si:ch1073-159d7.2, Histone H4, Danio rerio

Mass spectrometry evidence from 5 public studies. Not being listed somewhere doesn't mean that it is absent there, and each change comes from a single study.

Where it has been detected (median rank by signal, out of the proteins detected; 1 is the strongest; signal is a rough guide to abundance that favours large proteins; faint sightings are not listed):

* testis	#3 of 1100 (1 study)
* liver	#16 of 5200 (1 study)
* heart	#17 of 1200 (1 study)
* heart atrium	#65 of 830 (1 study)
* embryo	#520 of 3800 (1 study)